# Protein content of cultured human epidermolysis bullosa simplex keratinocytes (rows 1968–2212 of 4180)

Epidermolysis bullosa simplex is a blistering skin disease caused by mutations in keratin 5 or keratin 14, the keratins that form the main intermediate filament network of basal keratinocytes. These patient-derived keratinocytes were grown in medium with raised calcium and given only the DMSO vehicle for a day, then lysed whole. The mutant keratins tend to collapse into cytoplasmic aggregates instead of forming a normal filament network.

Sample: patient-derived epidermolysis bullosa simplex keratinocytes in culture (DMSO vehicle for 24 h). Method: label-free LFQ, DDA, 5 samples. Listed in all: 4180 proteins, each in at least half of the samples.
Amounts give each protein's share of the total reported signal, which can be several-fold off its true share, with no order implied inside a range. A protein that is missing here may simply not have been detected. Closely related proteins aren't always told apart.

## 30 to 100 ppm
AACS, Acetoacetyl-CoA synthetase
AATF, Protein AATF
ACAA2, 3-ketoacyl-CoA thiolase, mitochondrial
ACY1, Aminoacylase-1
ADD1, Alpha-adducin
ADIRF, Adipogenesis regulatory factor
AFG2A, ATPase family gene 2 protein homolog A
AGO2, Protein argonaute-2
AKAP12, A-kinase anchor protein 12
ANAPC7, Anaphase-promoting complex subunit 7
AQR, RNA helicase aquarius
ARAP1, Arf-GAP with Rho-GAP domain, ANK repeat and PH domain-containing protein 1
ARHGEF10, Rho guanine nucleotide exchange factor 10
ARHGEF7, Rho guanine nucleotide exchange factor 7
ARL1, ADP-ribosylation factor-like protein 1
ASL, Argininosuccinate lyase
ASPH, Aspartyl/asparaginyl beta-hydroxylase
ATP6V1H, V-type proton ATPase subunit H
BCAR1, Breast cancer anti-estrogen resistance protein 1
BCAS2, Pre-mRNA-splicing factor SPF27
BMS1, Ribosome biogenesis protein BMS1 homolog
BUD31, Protein BUD31 homolog
BYSL, Bystin
C1orf122, Uncharacterized protein C1orf122
CA2, Carbonic anhydrase 2
CBFB, Core-binding factor subunit beta
CD109, CD109 antigen
CD151, CD151 antigen
CDC20, Cell division cycle protein 20 homolog
CDC23, Cell division cycle protein 23 homolog
CDK11B, Cyclin-dependent kinase 11B
CDK2, Cyclin-dependent kinase 2
CDK5RAP3, CDK5 regulatory subunit-associated protein 3
CEBPB, CCAAT/enhancer-binding protein beta
CHMP3, Charged multivesicular body protein 3
CIAO2B, Cytosolic iron-sulfur assembly component 2B
CISD1, CDGSH iron-sulfur domain-containing protein 1
CLNS1A, Methylosome subunit pICln
COPS7A, COP9 signalosome complex subunit 7a
COPS8, COP9 signalosome complex subunit 8
COX5B, Cytochrome c oxidase subunit 5B, mitochondrial
CPSF7, Cleavage and polyadenylation specificity factor subunit 7
CSNK1E, Casein kinase I isoform epsilon
CSRP2, Cysteine and glycine-rich protein 2
CSTF2, Cleavage stimulation factor subunit 2
DAP, Death-associated protein 1
DCAF7, DDB1- and CUL4-associated factor 7
DCTN3, Dynactin subunit 3
DDAH1, N(G),N(G)-dimethylarginine dimethylaminohydrolase 1
DDX50, ATP-dependent RNA helicase DDX50
DENR, Density-regulated protein
DERA, Deoxyribose-phosphate aldolase
DIMT1, Dimethyladenosine transferase
DLGAP4, Disks large-associated protein 4
DNAAF5, Dynein axonemal assembly factor 5
DNAJA3, DnaJ homolog subfamily A member 3, mitochondrial
DNAJC10, DnaJ homolog subfamily C member 10
DNAJC11, DnaJ homolog subfamily C member 11
DRG2, Developmentally-regulated GTP-binding protein 2
DSC3, Desmocollin-3
EDC3, Enhancer of mRNA-decapping protein 3
EIF2B4, Translation initiation factor eIF2B subunit delta
EMD, Emerin
ENAH, Protein enabled homolog
ERAP2, Endoplasmic reticulum aminopeptidase 2
ERLIN1, Erlin-1
EXOC1, Exocyst complex component 1
EXOC4, Exocyst complex component 4
EXOSC10, Exosome complex component 10
EXOSC2, Exosome complex component RRP4
EXOSC3, Exosome complex component RRP40
FAF1, FAS-associated factor 1
FAM50A, Protein FAM50A
FKBP9, Peptidyl-prolyl cis-trans isomerase FKBP9
FLOT1, Flotillin-1
FLOT2, Flotillin-2
GALNT3, Polypeptide N-acetylgalactosaminyltransferase 3
GBA1, Lysosomal acid glucosylceramidase
GCLC, Glutamate--cysteine ligase catalytic subunit
GEMIN4, Gem-associated protein 4
GMPPB, Mannose-1-phosphate guanylyltransferase catalytic subunit beta
GNA11, Guanine nucleotide-binding protein subunit alpha-11
GNE, Bifunctional UDP-N-acetylglucosamine 2-epimerase/N-acetylmannosamine kinase
GNPDA2, Glucosamine-6-phosphate deaminase 2
GORASP2, Golgi reassembly-stacking protein 2
GPKOW, G-patch domain and KOW motifs-containing protein
GPX4, Phospholipid hydroperoxide glutathione peroxidase GPX4
GSTCD, Glutathione S-transferase C-terminal domain-containing protein
GTF3C4, General transcription factor 3C polypeptide 4
GUK1, Guanylate kinase
H1-10, Histone H1.10
HDHD5, Haloacid dehalogenase-like hydrolase domain-containing 5
HEATR5B, HEAT repeat-containing protein 5B
HECTD1, E3 ubiquitin-protein ligase HECTD1
HERC4, Probable E3 ubiquitin-protein ligase HERC4
HERC5, E3 ISG15--protein ligase HERC5
HEXA, Beta-hexosaminidase subunit alpha
HIBCH, 3-hydroxyisobutyryl-CoA hydrolase, mitochondrial
HOMER3, Homer protein homolog 3
HSPA14, Heat shock 70 kDa protein 14
ICMT, Protein-S-isoprenylcysteine O-methyltransferase
IFT25, Intraflagellar transport protein 25 homolog
IKBIP, Inhibitor of nuclear factor kappa-B kinase-interacting protein
INTS13, Integrator complex subunit 13
ITPA, Inosine triphosphate pyrophosphatase
ITPK1, Inositol-tetrakisphosphate 1-kinase
IWS1, Protein IWS1 homolog
KDM1A, Lysine-specific histone demethylase 1A
KRT15, Keratin, type I cytoskeletal 15
KRT6B, Keratin, type II cytoskeletal 6B
LACTB2, Endoribonuclease LACTB2
LIN7C, Protein lin-7 homolog C
LLGL1, Lethal(2) giant larvae protein homolog 1
LNPEP, Leucyl-cystinyl aminopeptidase
LSM4, U6 snRNA-associated Sm-like protein LSm4
LSM8, U6 snRNA-associated Sm-like protein LSm8
LZIC, Protein LZIC
MCCC2, Methylcrotonoyl-CoA carboxylase beta chain, mitochondrial
MEPCE, 7SK snRNA methylphosphate capping enzyme
METAP2, Methionine aminopeptidase 2
MGME1, Mitochondrial genome maintenance exonuclease 1
MGMT, Methylated-DNA--protein-cysteine methyltransferase
MMUT, Methylmalonyl-CoA mutase, mitochondrial
MPHOSPH10, U3 small nucleolar ribonucleoprotein protein MPP10
MRPL13, Large ribosomal subunit protein uL13m
MRPL38, Large ribosomal subunit protein mL38
MRPL44, Large ribosomal subunit protein mL44
MRPS2, Small ribosomal subunit protein uS2m
MRPS27, Small ribosomal subunit protein mS27
MRPS31, Small ribosomal subunit protein mS31
MRPS6, Small ribosomal subunit protein bS6m
MT-ATP6, ATP synthase F(0) complex subunit a
MTDH, Protein LYRIC
MTX2, Metaxin-2
MYO1D, Unconventional myosin-Id
NCEH1, Neutral cholesterol ester hydrolase 1
NCK2, Cytoplasmic protein NCK2
NCLN, BOS complex subunit NCLN
NDUFB10, NADH dehydrogenase [ubiquinone] 1 beta subcomplex subunit 10
NIPSNAP2, Protein NipSnap homolog 2
NOC4L, Nucleolar complex protein 4 homolog
NOP10, H/ACA ribonucleoprotein complex subunit 3
NOP16, Nucleolar protein 16
NOSIP, Nitric oxide synthase-interacting protein
NUDCD2, NudC domain-containing protein 2
NUDT2, Bis(5'-nucleosyl)-tetraphosphatase [asymmetrical]
NUFIP2, FMR1-interacting protein NUFIP2
NUMB, Protein numb homolog
OPTN, Optineurin
PANK4, 4'-phosphopantetheine phosphatase
PCYT2, Ethanolamine-phosphate cytidylyltransferase
PDCD4, Programmed cell death protein 4
PEF1, Peflin
PELO, Protein pelota homolog
PFDN4, Prefoldin subunit 4
PGP, Glycerol-3-phosphate phosphatase
PLXNB2, Plexin-B2
PMVK, Phosphomevalonate kinase
POLD2, DNA polymerase delta subunit 2
POLDIP2, Polymerase delta-interacting protein 2
POLR1C, DNA-directed RNA polymerases I and III subunit RPAC1
PON2, Serum paraoxonase/arylesterase 2
PRMT3, Protein arginine N-methyltransferase 3
PRNP, Major prion protein
PRP4K, Serine/threonine-protein kinase PRP4 homolog
PRPF3, U4/U6 small nuclear ribonucleoprotein Prp3
PRPF31, U4/U6 small nuclear ribonucleoprotein Prp31
PSMG2, Proteasome assembly chaperone 2
PSPC1, Paraspeckle component 1
PTK7, Inactive tyrosine-protein kinase 7
PURB, Transcriptional regulator protein Pur-beta
PYM1, Partner of Y14 and mago
QKI, KH domain-containing RNA-binding protein QKI
RAB22A, Ras-related protein Rab-22A
RAB32, Ras-related protein Rab-32
RAB4A, Ras-related protein Rab-4A
RABGGTA, Geranylgeranyl transferase type-2 subunit alpha
RAD21, Double-strand-break repair protein rad21 homolog
RAP2B/RAP2A, Ras-related protein Rap-2b
RASA1, Ras GTPase-activating protein 1
RAVER1, Ribonucleoprotein PTB-binding 1
RBM15, RNA-binding protein 15
RBM17, Splicing factor 45
RBMS2, RNA-binding motif, single-stranded-interacting protein 2
RDH11, Retinol dehydrogenase 11
RELA, Transcription factor p65
REXO4, RNA exonuclease 4
RNASEH2A, Ribonuclease H2 subunit A
RPAP3, RNA polymerase II-associated protein 3
RPE, Ribulose-phosphate 3-epimerase
RPS6KA3, Ribosomal protein S6 kinase alpha-3
RSU1, Ras suppressor protein 1
RTCA, RNA 3'-terminal phosphate cyclase
RTF1, RNA polymerase-associated protein RTF1 homolog
SCAMP3, Secretory carrier-associated membrane protein 3
SEC22B, Vesicle-trafficking protein SEC22b
SEMA4B, Semaphorin-4B
SGPL1, Sphingosine-1-phosphate lyase 1
SH3BP1/BARGIN, SH3 domain-binding protein 1
SKIC2, Superkiller complex protein 2
SLC25A10, Mitochondrial dicarboxylate carrier
SLC25A13, Electrogenic aspartate/glutamate antiporter SLC25A13, mitochondrial
SLFN5, Schlafen family member 5
SMARCC1, SWI/SNF complex subunit SMARCC1
SNAP23, Synaptosomal-associated protein 23
SNCA, Alpha-synuclein
SPCS2, Signal peptidase complex subunit 2
SPCS3, Signal peptidase complex subunit 3
SSH3, Protein phosphatase Slingshot homolog 3
STAG2, Cohesin subunit SA-2
STAT2, Signal transducer and activator of transcription 2
STK4, Serine/threonine-protein kinase 4
STUB1, E3 ubiquitin-protein ligase CHIP
STX5, Syntaxin-5
TATDN1, Deoxyribonuclease TATDN1
TIGAR, Fructose-2,6-bisphosphatase TIGAR
TIMM13, Mitochondrial import inner membrane translocase subunit Tim13
TKFC, Triokinase/FMN cyclase
TM9SF2, Transmembrane 9 superfamily member 2
TMX1, Thioredoxin-related transmembrane protein 1
TMX3, Protein disulfide-isomerase TMX3
TOMM5, Mitochondrial import receptor subunit TOM5 homolog
TPM1, Tropomyosin alpha-1 chain
TPMT, Thiopurine S-methyltransferase
TPP1, Tripeptidyl-peptidase 1
TRAPPC3, Trafficking protein particle complex subunit 3
TRIP11, Thyroid receptor-interacting protein 11
TRMT61A, tRNA (adenine(58)-N(1))-methyltransferase catalytic subunit TRMT61A
TSG101, Tumor susceptibility gene 101 protein
TUT7, Terminal uridylyltransferase 7
UBA3, NEDD8-activating enzyme E1 catalytic subunit
UBE2D3, Ubiquitin-conjugating enzyme E2 D3
UBTF, Nucleolar transcription factor 1
UQCRH, Cytochrome b-c1 complex subunit 6, mitochondrial
UTP15, U3 small nucleolar RNA-associated protein 15 homolog
VAMP8, Vesicle-associated membrane protein 8
WASHC4, WASH complex subunit 4
WDR11, WD repeat-containing protein 11
WDR44, WD repeat-containing protein 44
WDR75, WD repeat-containing protein 75
YARS2, Tyrosine--tRNA ligase, mitochondrial
YES1, Tyrosine-protein kinase Yes
ZC3H18, Zinc finger CCCH domain-containing protein 18
ZFP36L2, mRNA decay activator protein ZFP36L2
ZNF598, E3 ubiquitin-protein ligase ZNF598